## PC 58:12

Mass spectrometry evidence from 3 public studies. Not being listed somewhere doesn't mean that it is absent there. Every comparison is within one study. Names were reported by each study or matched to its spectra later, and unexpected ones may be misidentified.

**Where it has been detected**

basal ganglia (Mus musculus)  2 studies
cerebellum (Mus musculus)  2 studies
cerebral cortex (Mus musculus)  2 studies
hippocampus (Mus musculus)  2 studies
hypothalamus (Mus musculus)  2 studies
medulla (Mus musculus)  2 studies
midbrain (Mus musculus)  2 studies
olfactory bulb (Mus musculus)  2 studies
brain (Mus musculus)  1 study
eye (Mus musculus)  1 study
pons (Mus musculus)  1 study
thalamus (Mus musculus)  1 study

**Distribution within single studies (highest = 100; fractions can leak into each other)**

Mus musculus: cerebellum 100, olfactory bulb 90, medulla 73, pons 71, down to hypothalamus 46

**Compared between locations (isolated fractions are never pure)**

brain regions of 92-week-old wild-type C57BL/6N mice; cerebellum vs cerebral cortex: 1.6x higher (n=16)
brain regions of 92-week-old wild-type C57BL/6N mice; olfactory bulb vs cerebral cortex: 1.9x higher (n=15)